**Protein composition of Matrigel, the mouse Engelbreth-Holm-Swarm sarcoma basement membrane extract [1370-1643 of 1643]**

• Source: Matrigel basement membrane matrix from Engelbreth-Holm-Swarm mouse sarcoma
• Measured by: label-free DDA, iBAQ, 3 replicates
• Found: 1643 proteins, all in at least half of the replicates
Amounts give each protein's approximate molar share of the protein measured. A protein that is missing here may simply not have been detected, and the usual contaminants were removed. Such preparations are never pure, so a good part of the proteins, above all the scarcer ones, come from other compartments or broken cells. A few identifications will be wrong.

| Rank | Gene name | Name | Abundance (ppm) | Detected in | Known location |
| --- | --- | --- | --- | --- | --- |
| 1370 | Cherp | Calcium homeostasis endoplasmic reticulum protein | 7.1 | 2/3 | cytoplasm and perinuclear region |
| 1371 | Vps26a | Vacuolar protein sorting-associated protein 26A | 7.1 | 2/3 | cytoplasm and endosome membrane |
| 1372 | Son | Protein SON | 7 | 3/3 | nucleus |
| 1373 | Lamc3 | Laminin subunit gamma-3 | 6.9 | 3/3 | secreted and extracellular space |
| 1374 | Ep400 | E1A-binding protein p400 | 6.9 | 3/3 | nucleus |
| 1375 | Trappc4 | Trafficking protein particle complex subunit 4 | 6.9 | 2/3 | postsynaptic cell membrane and Golgi |
| 1376 | Cacybp | Calcyclin-binding protein | 6.9 | 2/3 | nucleus and cytoplasm |
| 1377 | Pdcd4 | Programmed cell death protein 4 | 6.8 | 2/3 | nucleus and cytoplasm |
| 1378 | Nedd4l | E3 ubiquitin-protein ligase NEDD4-like | 6.8 | 3/3 | cytoplasm and Golgi |
| 1379 | Foxk1 | Forkhead box protein K1 | 6.8 | 3/3 | nucleus and cytoplasm |
| 1380 | Aldh7a1 | Alpha-aminoadipic semialdehyde dehydrogenase | 6.8 | 2/3 | cytoplasm and cytosol |
| 1381 | Plin2 | Perilipin-2 | 6.7 | 2/3 | membrane and lipid droplet |
| 1382 | Rrp12 | RRP12-like protein | 6.7 | 3/3 | nucleus and nucleolus |
| 1383 | Wdr82 | WD repeat-containing protein 82 | 6.7 | 2/3 | nucleus and chromosome |
| 1384 | Hkdc1 | Hexokinase HKDC1 | 6.7 | 3/3 | cytoplasm and mitochondrion |
| 1385 | Cit | Citron Rho-interacting kinase | 6.7 | 3/3 | cytoplasm |
| 1386 | F13b | Coagulation factor XIII B chain | 6.6 | 3/3 | secreted |
| 1387 | Tle3 | Transducin-like enhancer protein 3 | 6.6 | 2/3 | nucleus |
| 1388 | Pcf11 | Pre-mRNA cleavage complex 2 protein Pcf11 | 6.5 | 3/3 | nucleus |
| 1389 | Cog1 | Conserved oligomeric Golgi complex subunit 1 | 6.5 | 3/3 | Golgi |
| 1390 | Ajuba | LIM domain-containing protein ajuba | 6.5 | 3/3 | cytoplasm and cytoskeleton |
| 1391 | Paics | Bifunctional phosphoribosylaminoimidazole carboxylase/phosphoribosylaminoimidazole succinocarboxamide synthetase | 6.4 | 3/3 |  |
| 1392 | Tgfbi | Transforming growth factor-beta-induced protein ig-h3 | 6.4 | 2/3 | secreted and extracellular space |
| 1393 | Bcl9l | B-cell CLL/lymphoma 9-like protein | 6.3 | 3/3 | nucleus |
| 1394 | Tpp2 | Tripeptidyl-peptidase 2 | 6.3 | 3/3 | cytoplasm and nucleus |
| 1395 | Dhtkd1 | 2-oxoadipate dehydrogenase complex component E1 | 6.3 | 2/3 | mitochondrion |
| 1396 | Numbl | Numb-like protein | 6.3 | 2/3 | cytoplasm |
| 1397 | Dhx30 | ATP-dependent RNA helicase DHX30 | 6.2 | 3/3 | cytoplasm and mitochondrion |
| 1398 | Lrp6 | Low-density lipoprotein receptor-related protein 6 | 6.1 | 3/3 | cell membrane and endoplasmic reticulum |
| 1399 | Ccdc22 | Coiled-coil domain-containing protein 22 | 6.1 | 3/3 | endosome and cytoplasm |
| 1400 | Ppp1r13l | RelA-associated inhibitor | 6.1 | 3/3 | cytoplasm and nucleus |
| 1401 | Bcl9 | B-cell CLL/lymphoma 9 protein | 6.1 | 3/3 | nucleus |
| 1402 | Tln2 | Talin-2 | 6.1 | 3/3 | cytoplasm and cell junction |
| 1403 | Rrm1 | Ribonucleoside-diphosphate reductase large subunit | 6 | 3/3 | cytoplasm |
| 1404 | Ero1a | ERO1-like protein alpha | 6 | 2/3 | endoplasmic reticulum and Golgi |
| 1405 | Atl2 | Atlastin-2 | 6 | 3/3 | endoplasmic reticulum |
| 1406 | Clpx | ATP-dependent clpX-like chaperone, mitochondrial | 6 | 3/3 | mitochondrion |
| 1407 | L1td1 | LINE-1 type transposase domain-containing protein 1 | 6 | 3/3 |  |
| 1408 | Stam2 | Signal transducing adapter molecule 2 | 6 | 3/3 | cytoplasm and early endosome membrane |
| 1409 | Fkbp15 | FK506-binding protein 15 | 5.9 | 2/3 | cytoplasm and cell projection |
| 1410 | Nop2 | 28S rRNA (cytosine-C(5))-methyltransferase | 5.9 | 3/3 | nucleus and nucleolus |
| 1411 | Smc2 | Structural maintenance of chromosomes protein 2 | 5.8 | 3/3 | nucleus and cytoplasm |
| 1412 | Strn | Striatin | 5.8 | 3/3 | cytoplasm and membrane |
| 1413 | Prpf31 | U4/U6 small nuclear ribonucleoprotein Prp31 | 5.8 | 2/3 | nucleus and cajal body |
| 1414 | Flrt3 | Leucine-rich repeat transmembrane protein FLRT3 | 5.8 | 2/3 | cell membrane and presynaptic cell membrane |
| 1415 | Hspa4/Hspa4l | Heat shock 70 kDa protein 4 | 5.8 | 3/3 | cytoplasm |
| 1416 | N4bp2 | NEDD4-binding protein 2-like 2 | 5.7 | 3/3 |  |
| 1417 | Myh4/Myh1/Myh2/… | Myosin-4 | 5.7 | 2/3 | cytoplasm and myofibril |
| 1418 | Mad2l1 | Mitotic spindle assembly checkpoint protein MAD2A | 5.7 | 2/3 | nucleus and chromosome |
| 1419 | Plbd2 | Putative phospholipase B-like 2 | 5.7 | 3/3 | lysosome |
| 1420 | Brd8 | Bromodomain-containing protein 8 | 5.6 | 2/3 | nucleus |
| 1421 | Wdr91 | WD repeat-containing protein 91 | 5.5 | 3/3 | early endosome membrane and late endosome membrane |
| 1422 | Cenpc | Centromere protein C | 5.5 | 3/3 | nucleus and chromosome |
| 1423 | Rbm6 | RNA binding motif protein 6 | 5.5 | 3/3 |  |
| 1424 | Wtap | Pre-mRNA-splicing regulator WTAP | 5.5 | 2/3 | nucleus and nucleoplasm |
| 1425 | Fndc3b | Fibronectin type III domain-containing protein 3B | 5.5 | 3/3 | membrane |
| 1426 | Psme3 | Proteasome activator complex subunit 3 | 5.5 | 3/3 | nucleus and cytoplasm |
| 1427 | Araf/Raf1/Braf | Serine/threonine-protein kinase A-Raf | 5.5 | 3/3 |  |
| 1428 | Zc3h11a | Zinc finger CCCH domain-containing protein 11A | 5.5 | 3/3 | nucleus |
| 1429 | Col1a2 | Collagen alpha-2(I) chain | 5.5 | 3/3 | secreted and extracellular space |
| 1430 | Smap2 | Stromal membrane-associated protein 2 | 5.4 | 2/3 | cytoplasm |
| 1431 | Mrpl45 | Large ribosomal subunit protein mL45 | 5.4 | 3/3 | mitochondrion |
| 1432 | Mthfd1l | Monofunctional C1-tetrahydrofolate synthase, mitochondrial | 5.4 | 3/3 | mitochondrion |
| 1433 | Slc3a2 | Amino acid transporter heavy chain SLC3A2 | 5.3 | 2/3 | apical cell membrane and cell membrane |
| 1434 | Sntb2 | Beta-2-syntrophin | 5.3 | 2/3 | membrane and cytoplasmic vesicle |
| 1435 | Ipo5 | Importin-5 | 5.3 | 3/3 | cytoplasm and nucleus |
| 1436 | Col1a1 | Collagen alpha-1(I) chain | 5.2 | 3/3 | secreted and extracellular space |
| 1437 | Ints5 | Integrator complex subunit 5 | 5.2 | 2/3 | nucleus and cytoplasm |
| 1438 | Tnrc6c | Trinucleotide repeat-containing gene 6C protein | 5.2 | 3/3 |  |
| 1439 | Mrtfb | Myocardin-related transcription factor B | 5.1 | 2/3 | nucleus |
| 1440 | Trim32 | E3 ubiquitin-protein ligase TRIM32 | 5.1 | 2/3 | cytoplasm |
| 1441 | Stag1 | Cohesin subunit SA-1 | 5.1 | 2/3 | nucleus and chromosome |
| 1442 | Ddost | Dolichyl-diphosphooligosaccharide--protein glycosyltransferase 48 kDa subunit | 5 | 3/3 | endoplasmic reticulum |
| 1443 | Cttnbp2nl | CTTNBP2 N-terminal-like protein | 5 | 3/3 | cell projection and lamellipodium |
| 1444 | Mat2a/Mat1a | S-adenosylmethionine synthase isoform type-2 | 5 | 2/3 |  |
| 1445 | Smarca5/Smarca1 | SWI/SNF-related matrix-associated actin-dependent regulator of chromatin subfamily A member 5 | 5 | 3/3 | nucleus and chromosome |
| 1446 | Lman2 | Vesicular integral-membrane protein VIP36 | 5 | 3/3 | Golgi |
| 1447 | Ubr5 | E3 ubiquitin-protein ligase UBR5 | 4.9 | 3/3 | nucleus and cytoplasm |
| 1448 | Dvl2 | Segment polarity protein dishevelled homolog DVL-2 | 4.9 | 2/3 | cell membrane and cytoplasm |
| 1449 | Wdr12 | Ribosome biogenesis protein WDR12 | 4.8 | 2/3 | nucleus and nucleolus |
| 1450 | Rad21 | Double-strand-break repair protein rad21 homolog | 4.8 | 3/3 | nucleus and chromosome |
| 1451 | Cpsf2 | Cleavage and polyadenylation specificity factor subunit 2 | 4.8 | 2/3 | nucleus |
| 1452 | Pdha1 | Pyruvate dehydrogenase E1 component subunit alpha, somatic form, mitochondrial | 4.8 | 2/3 | mitochondrion |
| 1453 | Usp5 | Ubiquitin carboxyl-terminal hydrolase 5 | 4.7 | 3/3 | cytoplasm and stress granule |
| 1454 | Ank1 | Ankyrin-1 | 4.7 | 2/3 | cytoplasm and cytoskeleton |
| 1455 | Pwp2 | Periodic tryptophan protein 2 homolog | 4.7 | 3/3 | nucleus and nucleolus |
| 1456 | Pphln1 | Periphilin-1 | 4.7 | 2/3 | nucleus and cytoplasm |
| 1457 | Ephb3/Epha6/Epha2/… | Ephrin type-B receptor 3 | 4.7 | 3/3 | cell membrane and cell projection |
| 1458 | Rrm2 | Ribonucleoside-diphosphate reductase subunit M2 | 4.7 | 2/3 | cytoplasm and nucleus |
| 1459 | Rbm26 | RNA-binding protein 26 | 4.6 | 2/3 |  |
| 1460 | Elp3 | Elongator complex protein 3 | 4.6 | 2/3 | cytoplasm and nucleus |
| 1461 | Gcc2 | GRIP and coiled-coil domain-containing protein 2 | 4.6 | 3/3 | cytoplasm and Golgi |
| 1462 | Smchd1 | Structural maintenance of chromosomes flexible hinge domain-containing protein 1 | 4.5 | 3/3 | chromosome |
| 1463 | Trrap | Transformation/transcription domain-associated protein | 4.5 | 3/3 | nucleus |
| 1464 | Heatr1 | HEAT repeat-containing protein 1 | 4.5 | 3/3 |  |
| 1465 | Sec24b | SEC24 homolog B, COPII coat complex component | 4.5 | 2/3 |  |
| 1466 | Flii | Protein flightless-1 homolog | 4.5 | 3/3 | nucleus and cytoplasm |
| 1467 | Ufl1 | E3 UFM1-protein ligase 1 | 4.5 | 3/3 | endoplasmic reticulum and cytoplasm |
| 1468 | Mta1/Mta3 | Metastasis-associated protein MTA1 | 4.5 | 2/3 | nucleus and cytoplasm |
| 1469 | Cul5 | Cullin-5 | 4.4 | 3/3 | nucleus |
| 1470 | Nat10 | RNA cytidine acetyltransferase | 4.4 | 3/3 | nucleus and nucleolus |
| 1471 | Usp9x/Usp9y | Ubiquitin carboxyl-terminal hydrolase 9X | 4.4 | 3/3 | cytoplasm and cytosol |
| 1472 | Lpl | Lipoprotein lipase | 4.4 | 2/3 | cell membrane and secreted |
| 1473 | Ahctf1 | Protein ELYS | 4.4 | 3/3 | chromosome and centromere |
| 1474 | Hells | Lymphocyte-specific helicase | 4.4 | 2/3 | nucleus |
| 1475 | Rab11fip1/Rab11fip2 | Rab11 family-interacting protein 1 | 4.4 | 3/3 | recycling endosome and cytoplasmic vesicle |
| 1476 | Tax1bp1 | Tax1-binding protein 1 homolog | 4.4 | 2/3 | cytoplasm and mitochondrion |
| 1477 | Arhgef1 | Rho guanine nucleotide exchange factor 1 | 4.3 | 2/3 | cytoplasm and membrane |
| 1478 | Pkn1 | Serine/threonine-protein kinase N1 | 4.3 | 3/3 | cytoplasm and nucleus |
| 1479 | Phldb1 | Pleckstrin homology-like domain family B member 1 | 4.3 | 3/3 |  |
| 1480 | Zfr | Zinc finger RNA-binding protein | 4.3 | 3/3 | nucleus and cytoplasm |
| 1481 | Lin54 | Protein lin-54 homolog | 4.3 | 2/3 | nucleus |
| 1482 | Nup50 | Nuclear pore complex protein Nup50 | 4.3 | 3/3 | nucleus and nuclear pore complex |
| 1483 | Slain2 | SLAIN motif-containing protein 2 | 4.3 | 3/3 | cytoplasm and cytoskeleton |
| 1484 | Mtdh | Protein LYRIC | 4.3 | 2/3 | endoplasmic reticulum and nucleus |
| 1485 | Zc3hav1 | Zinc finger CCCH-type antiviral protein 1 | 4.2 | 3/3 | cytoplasm and nucleus |
| 1486 | Ints1 | Integrator complex subunit 1 | 4.2 | 3/3 | nucleus |
| 1487 | Ap3b1 | AP-3 complex subunit beta-1 | 4.2 | 3/3 | cytoplasmic vesicle and clathrin-coated vesicle membrane |
| 1488 | Znf516 | Zinc finger protein 516 | 4.2 | 3/3 | nucleus |
| 1489 | Dock7/Dock8 | Dedicator of cytokinesis protein 7 | 4.1 | 3/3 | cell projection and axon |
| 1490 | Dock6 | Dedicator of cytokinesis protein 6 | 4.1 | 3/3 | cytoplasm and perinuclear region |
| 1491 | Lcp1 | Plastin-2 | 4.1 | 2/3 | cytoplasm and cytoskeleton |
| 1492 | Ncor1 | Nuclear receptor corepressor 1 | 4.1 | 3/3 | nucleus |
| 1493 | Cep131 | Centrosomal protein of 131 kDa | 4.1 | 3/3 | cytoplasm and cytoskeleton |
| 1494 | Immt | MICOS complex subunit Mic60 | 4 | 2/3 | mitochondrion |
| 1495 | Ccdc88b | Coiled-coil domain-containing protein 88B | 4 | 2/3 | membrane and cytoplasm |
| 1496 | Aldh6a1 | Methylmalonate-semialdehyde/malonate-semialdehyde dehydrogenase [acylating], mitochondrial | 4 | 2/3 | mitochondrion |
| 1497 | Dkc1 | H/ACA ribonucleoprotein complex subunit DKC1 | 4 | 3/3 | nucleus and nucleolus |
| 1498 | Neb | Nebulin | 4 | 3/3 |  |
| 1499 | Cgnl1 | Cingulin-like protein 1 | 4 | 2/3 | cell junction and tight junction |
| 1500 | Ppp1r7 | Protein phosphatase 1 regulatory subunit 7 | 4 | 2/3 | nucleus |
| 1501 | Atp6v1h | V-type proton ATPase subunit H | 3.9 | 2/3 | cytoplasmic vesicle and clathrin-coated vesicle membrane |
| 1502 | Pan3 | PAN2-PAN3 deadenylation complex subunit Pan3 | 3.9 | 2/3 | cytoplasm and p-body |
| 1503 | Mrpl58 | Large ribosomal subunit protein mL62 | 3.8 | 2/3 | mitochondrion |
| 1504 | Ubash3b | Ubiquitin-associated and SH3 domain-containing protein B | 3.8 | 2/3 | cytoplasm and nucleus |
| 1505 | Tars2 | Threonine--tRNA ligase, mitochondrial | 3.8 | 3/3 | mitochondrion |
| 1506 | Ptpn14 | Tyrosine-protein phosphatase non-receptor type 14 | 3.8 | 2/3 | cytoplasm and cytoskeleton |
| 1507 | Npepps | Puromycin-sensitive aminopeptidase | 3.8 | 2/3 | cytoplasm and cytosol |
| 1508 | Stat1 | Signal transducer and activator of transcription 1 | 3.8 | 3/3 | cytoplasm and nucleus |
| 1509 | Rab18 | Ras-related protein Rab-18 | 3.7 | 2/3 | endoplasmic reticulum and Golgi |
| 1510 | Cul7 | Cullin-7 | 3.7 | 2/3 | cytoplasm and cytoskeleton |
| 1511 | Kif23 | Kinesin-like protein KIF23 | 3.7 | 2/3 | nucleus and cytoplasm |
| 1512 | Gak | Cyclin-G-associated kinase | 3.7 | 2/3 | cytoplasm and perinuclear region |
| 1513 | Maip1 | m-AAA protease-interacting protein 1, mitochondrial | 3.7 | 2/3 | mitochondrion |
| 1514 | Igsf8 | Immunoglobulin superfamily member 8 | 3.7 | 2/3 | cell membrane |
| 1515 | Vwa5a | von Willebrand factor A domain-containing protein 5A | 3.7 | 3/3 |  |
| 1516 | Patl1 | Protein PAT1 homolog 1 | 3.6 | 2/3 | cytoplasm and p-body |
| 1517 | Igf2bp2 | Insulin-like growth factor 2 mRNA-binding protein 2 | 3.6 | 2/3 | nucleus and cytoplasm |
| 1518 | Neu1 | Sialidase-1 | 3.6 | 2/3 | lysosome and cell membrane |
| 1519 | Rhox4b | Homeobox protein EHOX | 3.6 | 2/3 |  |
| 1520 | Nudt16l1 | Tudor-interacting repair regulator protein | 3.6 | 2/3 | nucleus |
| 1521 | Mbd2 | Methyl-CpG-binding domain protein 2 | 3.6 | 2/3 | nucleus and chromosome |
| 1522 | Ddx27 | Probable ATP-dependent RNA helicase DDX27 | 3.6 | 3/3 | nucleus and nucleolus |
| 1523 | Lmo7 | LIM domain only 7 | 3.5 | 3/3 |  |
| 1524 | Acsf2 | Medium-chain acyl-CoA ligase ACSF2, mitochondrial | 3.5 | 2/3 | mitochondrion |
| 1525 | C9 | Complement component C9 | 3.4 | 2/3 | secreted and target cell membrane |
| 1526 | Ripk1 | Receptor-interacting serine/threonine-protein kinase 1 | 3.4 | 2/3 | cytoplasm and cell membrane |
| 1527 | Top2b | DNA topoisomerase 2-beta | 3.4 | 3/3 | nucleus and nucleolus |
| 1528 | Cdr2l | Cerebellar degeneration-related protein 2-like | 3.4 | 3/3 |  |
| 1529 | Vav1 | Proto-oncogene vav | 3.4 | 2/3 |  |
| 1530 | Cand2 | Cullin-associated NEDD8-dissociated protein 2 | 3.3 | 2/3 | nucleus |
| 1531 | Plat | Tissue-type plasminogen activator | 3.3 | 2/3 | secreted and extracellular space |
| 1532 | Epb41l3 | Band 4.1-like protein 3 | 3.3 | 2/3 | cytoplasm and cytoskeleton |
| 1533 | Atad2b | ATPase family, AAA domain containing 2B | 3.3 | 3/3 |  |
| 1534 | Clasp2 | CLIP-associating protein 2 | 3.3 | 3/3 | cytoplasm and cytoskeleton |
| 1535 | Ctnna1 | Catenin alpha-1 | 3.3 | 2/3 | cytoplasm and cytoskeleton |
| 1536 | Inppl1 | Phosphatidylinositol 3,4,5-trisphosphate 5-phosphatase 2 | 3.3 | 3/3 | cytoplasm and cytosol |
| 1537 | Oplah | 5-oxoprolinase | 3.2 | 3/3 | cytoplasm and cytosol |
| 1538 | Ston2 | Stonin-2 | 3.2 | 2/3 | cytoplasm and membrane |
| 1539 | Wdr6 | tRNA (34-2'-O)-methyltransferase regulator WDR6 | 3.2 | 3/3 | cytoplasm |
| 1540 | Dync1li2 | Cytoplasmic dynein 1 light intermediate chain 2 | 3.1 | 2/3 | cytoplasm and cytoskeleton |
| 1541 | Ptgfrn | Prostaglandin F2 receptor negative regulator | 3.1 | 2/3 | endoplasmic reticulum and Golgi |
| 1542 | Hnrnpll | Heterogeneous nuclear ribonucleoprotein L-like | 3.1 | 2/3 |  |
| 1543 | Vwf | von Willebrand factor | 3 | 3/3 | secreted and extracellular space |
| 1544 | Arhgap27 | Rho GTPase-activating protein 27 | 3 | 2/3 | cytoplasm and membrane |
| 1545 | Nisch | Nischarin | 3 | 3/3 | cell membrane and cytoplasm |
| 1546 | Acly | ATP-citrate synthase | 2.9 | 3/3 | cytoplasm and cytosol |
| 1547 | Kifc1 | Kinesin-like protein KIFC1 | 2.9 | 2/3 | nucleus and cytoplasm |
| 1548 | Lrrc47 | Leucine-rich repeat-containing protein 47 | 2.9 | 2/3 |  |
| 1549 | Tdrd3 | Tudor domain-containing protein 3 | 2.8 | 2/3 | cytoplasm and nucleus |
| 1550 | Supt16h | FACT complex subunit SPT16 | 2.8 | 2/3 | nucleus and chromosome |
| 1551 | Tpx2 | Targeting protein for Xklp2 | 2.8 | 2/3 | nucleus and cytoplasm |
| 1552 | Pofut2 | GDP-fucose protein O-fucosyltransferase 2 | 2.8 | 2/3 | endoplasmic reticulum and Golgi |
| 1553 | Umps | Uridine 5'-monophosphate synthase | 2.8 | 2/3 |  |
| 1554 | Nars1 | Asparagine--tRNA ligase, cytoplasmic | 2.8 | 2/3 | cytoplasm |
| 1555 | Wdr75 | WD repeat-containing protein 75 | 2.7 | 2/3 | nucleus and nucleolus |
| 1556 | Gtse1 | G2 and S phase-expressed protein 1 | 2.7 | 2/3 | cytoplasm and cytoskeleton |
| 1557 | Gphn | Gephyrin | 2.7 | 2/3 | postsynaptic cell membrane and cell membrane |
| 1558 | Bicra | BRD4-interacting chromatin-remodeling complex-associated protein | 2.7 | 2/3 | nucleus |
| 1559 | Golgb1 | Golgin B1 | 2.7 | 3/3 |  |
| 1560 | Eif4g1 | Eukaryotic translation initiation factor 4 gamma 1 | 2.7 | 3/3 | cytoplasm and nucleus |
| 1561 | Ap3d1 | AP-3 complex subunit delta-1 | 2.7 | 3/3 | cytoplasm and Golgi |
| 1562 | Ncapd2 | Condensin complex subunit 1 | 2.7 | 2/3 | nucleus and cytoplasm |
| 1563 | Smc4 | Structural maintenance of chromosomes protein 4 | 2.6 | 3/3 | nucleus and cytoplasm |
| 1564 | Parp1 | Poly [ADP-ribose] polymerase 1 | 2.6 | 2/3 | chromosome and nucleus |
| 1565 | Synj1 | Synaptojanin-1 | 2.6 | 3/3 | cytoplasm and perinuclear region |
| 1566 | Znf592 | Zinc finger protein 592 | 2.6 | 3/3 | nucleus |
| 1567 | Rfx1 | MHC class II regulatory factor RFX1 | 2.6 | 2/3 | nucleus |
| 1568 | Prpf3 | U4/U6 small nuclear ribonucleoprotein Prp3 | 2.6 | 3/3 | nucleus |
| 1569 | Hars2/Hars1 | Histidine--tRNA ligase, mitochondrial | 2.6 | 2/3 | mitochondrion |
| 1570 | Ralgapb | Ral GTPase-activating protein subunit beta | 2.5 | 3/3 |  |
| 1571 | Srpra | Signal recognition particle receptor subunit alpha | 2.5 | 2/3 | endoplasmic reticulum |
| 1572 | Phldb2 | Pleckstrin homology-like domain family B member 2 | 2.5 | 2/3 | cytoplasm and membrane |
| 1573 | Ptpn11 | Tyrosine-protein phosphatase non-receptor type 11 | 2.5 | 2/3 | cytoplasm |
| 1574 | Trim33 | E3 ubiquitin-protein ligase TRIM33 | 2.5 | 3/3 | nucleus |
| 1575 | Vwa8 | von Willebrand factor A domain-containing protein 8 | 2.4 | 3/3 | mitochondrion |
| 1576 | Nup205 | Nucleoporin 205 | 2.4 | 2/3 |  |
| 1577 | Prr12 | Proline-rich protein 12 | 2.4 | 2/3 | nucleus and postsynaptic density |
| 1578 | Kif11 | Kinesin-like protein KIF11 | 2.4 | 2/3 | cytoplasm and cytoskeleton |
| 1579 | Synrg | Synergin gamma | 2.4 | 2/3 | cytoplasm and cytosol |
| 1580 | Tns1 | Tensin-1 | 2.4 | 3/3 | cell surface and cell junction |
| 1581 | Susd2 | Sushi domain-containing protein 2 | 2.4 | 2/3 | cell membrane |
| 1582 | Ubr4 | E3 ubiquitin-protein ligase UBR4 | 2.3 | 3/3 | cytoplasm and cytoskeleton |
| 1583 | Haus6 | HAUS augmin-like complex, subunit 6 | 2.3 | 3/3 |  |
| 1584 | Macf1 | Microtubule-actin cross-linking factor 1, isoforms 1/2/3/4 | 2.3 | 3/3 | cytoplasm and cytoskeleton |
| 1585 | Smc5 | Structural maintenance of chromosomes protein 5 | 2.3 | 2/3 | nucleus and chromosome |
| 1586 | Eif4enif1 | Eukaryotic translation initiation factor 4E transporter | 2.2 | 2/3 | cytoplasm and nucleus |
| 1587 | Ints7 | Integrator complex subunit 7 | 2.2 | 2/3 | nucleus and chromosome |
| 1588 | Wdr81 | WD repeat-containing protein 81 | 2.2 | 3/3 | early endosome membrane and late endosome membrane |
| 1589 | Rbm28 | RNA-binding protein 28 | 2.2 | 2/3 | nucleus and nucleolus |
| 1590 | Arid2 | AT-rich interactive domain-containing protein 2 | 2.2 | 2/3 | nucleus |
| 1591 | Herc4 | Probable E3 ubiquitin-protein ligase HERC4 | 2.2 | 3/3 | cytoplasm and cytosol |
| 1592 | Letm1 | Mitochondrial proton/calcium exchanger protein | 2.2 | 2/3 | mitochondrion |
| 1593 | Acaca | Acetyl-CoA carboxylase 1 | 2.1 | 3/3 | cytoplasm and cytosol |
| 1594 | Fasn | Fatty acid synthase | 2.1 | 2/3 | cytoplasm and melanosome |
| 1595 | Rbm15b | Putative RNA-binding protein 15B | 2.1 | 3/3 | nucleus and nucleoplasm |
| 1596 | Jcad | Junctional cadherin 5-associated protein | 2 | 2/3 | cell junction and adherens junction |
| 1597 | Anxa6 | Annexin A6 | 2 | 3/3 | cytoplasm and melanosome |
| 1598 | Usp6nl | USP6 N-terminal-like protein | 2 | 3/3 | Golgi and cytoplasmic vesicle |
| 1599 | Kif4 | Chromosome-associated kinesin KIF4 | 2 | 3/3 | nucleus and chromosome |
| 1600 | Bop1 | Ribosome biogenesis protein BOP1 | 2 | 2/3 | nucleus and nucleolus |
| 1601 | Ddx21 | Nucleolar RNA helicase 2 | 2 | 3/3 | nucleus and nucleolus |
| 1602 | Hexb | Beta-hexosaminidase subunit beta | 2 | 2/3 | lysosome and cytoplasmic vesicle |
| 1603 | Rbbp6 | E3 ubiquitin-protein ligase RBBP6 | 2 | 2/3 | nucleus and nucleolus |
| 1604 | Arid5b | AT-rich interactive domain-containing protein 5B | 1.9 | 2/3 | nucleus |
| 1605 | Vps45 | Vacuolar protein sorting-associated protein 45 | 1.9 | 2/3 | Golgi and endosome membrane |
| 1606 | Aldh3a2/Aldh3a1 | Aldehyde dehydrogenase family 3 member A2 | 1.9 | 2/3 | membrane and microsome membrane |
| 1607 | Kmt2b | Histone-lysine N-methyltransferase 2B | 1.9 | 3/3 | nucleus |
| 1608 | Cdc42bpb/Cdc42bpa | Serine/threonine-protein kinase MRCK beta | 1.9 | 2/3 | cytoplasm and cell membrane |
| 1609 | Znf532 | Zinc finger protein 532 | 1.8 | 2/3 | nucleus |
| 1610 | Tcf12 | Transcription factor 12 | 1.8 | 2/3 | nucleus |
| 1611 | Ncoa1 | Nuclear receptor coactivator 1 | 1.8 | 2/3 | nucleus |
| 1612 | Fermt3 | Fermitin family homolog 3 | 1.8 | 2/3 | cell projection and podosome |
| 1613 | Kmt2d | Histone-lysine N-methyltransferase 2D | 1.6 | 3/3 | nucleus |
| 1614 | Pik3c2a | Phosphatidylinositol 4-phosphate 3-kinase C2 domain-containing subunit alpha | 1.5 | 3/3 | cell membrane and cytoplasmic vesicle |
| 1615 | Osbpl11/Osbpl10 | Oxysterol-binding protein-related protein 11 | 1.5 | 3/3 | late endosome membrane and Golgi |
| 1616 | Huwe1 | E3 ubiquitin-protein ligase HUWE1 | 1.5 | 3/3 | cytoplasm and nucleus |
| 1617 | Ldlr | Low-density lipoprotein receptor | 1.5 | 2/3 | cell membrane and membrane |
| 1618 | Pcm1 | Pericentriolar material 1 protein | 1.5 | 2/3 | cytoplasm and cytoskeleton |
| 1619 | Senp1 | Sentrin-specific protease 1 | 1.4 | 2/3 | nucleus and cytoplasm |
| 1620 | Usp39 | Ubiquitin carboxyl-terminal hydrolase 39 | 1.4 | 2/3 | nucleus |
| 1621 | Bptf | Bromodomain PHD finger transcription factor | 1.4 | 3/3 |  |
| 1622 | Smtn | Smoothelin | 1.3 | 2/3 | cytoplasm and cytoskeleton |
| 1623 | Fyco1 | FYVE and coiled-coil domain-containing protein 1 | 1.3 | 2/3 | cytoplasmic vesicle and autophagosome |
| 1624 | Mki67 | Proliferation marker protein Ki-67 | 1.3 | 2/3 | chromosome and nucleus |
| 1625 | Nfrkb | Nuclear factor related to kappa-B-binding protein | 1.2 | 2/3 | nucleus |
| 1626 | Sipa1 | Signal-induced proliferation-associated protein 1 | 1.2 | 2/3 | nucleus and cytoplasm |
| 1627 | Gbf1 | Golgi-specific brefeldin A-resistance guanine nucleotide exchange factor 1 | 1.2 | 3/3 | Golgi and endoplasmic reticulum |
| 1628 | Xpo7 | Exportin-7 | 1.2 | 3/3 | cytoplasm and nucleus |
| 1629 | Ddx54 | ATP-dependent RNA helicase DDX54 | 1.1 | 2/3 | nucleus and nucleolus |
| 1630 | Stab1 | Stabilin-1 | 1.1 | 2/3 | membrane |
| 1631 | Nol8 | Nucleolar protein 8 | 1 | 2/3 | nucleus and nucleolus |
| 1632 | Sipa1l1 | Signal-induced proliferation-associated 1-like protein 1 | 0.98 | 2/3 | cytoplasm and cytoskeleton |
| 1633 | Esyt1 | Extended synaptotagmin-1 | 0.95 | 2/3 | endoplasmic reticulum and cell membrane |
| 1634 | Nbas | Neuroblastoma amplified sequence | 0.93 | 2/3 |  |
| 1635 | Nup188 | Nucleoporin NUP188 | 0.91 | 2/3 | nucleus and nuclear pore complex |
| 1636 | Dnmt1 | DNA (cytosine-5)-methyltransferase 1 | 0.87 | 2/3 | nucleus and cytoplasm |
| 1637 | Yeats2 | YEATS domain-containing protein 2 | 0.86 | 2/3 | nucleus |
| 1638 | Cenpf | Centromere protein F | 0.83 | 2/3 |  |
| 1639 | Siglec1 | Sialoadhesin | 0.76 | 2/3 | cell membrane and secreted |
| 1640 | Pi4ka | Phosphatidylinositol 4-kinase alpha | 0.71 | 3/3 | cytoplasm and cell membrane |
| 1641 | Mia3 | Transport and Golgi organization protein 1 homolog | 0.7 | 2/3 | endoplasmic reticulum |
| 1642 | Kmt2a | Histone-lysine N-methyltransferase 2A | 0.69 | 2/3 | nucleus |
| 1643 | Ckap5 | Cytoskeleton-associated protein 5 | 0.68 | 2/3 | cytoplasm and cytoskeleton |